**I79_020638, Mortality factor 4-like protein 2 in Cricetulus griseus [G3IAL3]**

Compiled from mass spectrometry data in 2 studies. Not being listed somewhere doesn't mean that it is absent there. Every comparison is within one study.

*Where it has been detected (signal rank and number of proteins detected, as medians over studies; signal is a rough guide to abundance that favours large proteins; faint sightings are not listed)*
- CHO-K1 cells: no. 2500 of 5000 (2 studies, 2000 to 3000)
- CHO-K1GS cells: no. 2800 of 4700 (1 study)

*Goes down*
- stationary phase (168 h) vs exponential growth phase (96 h) — non-antibody-producing CHO-K1GS cells grown in shake-flask culture — 2.7-fold (n=4)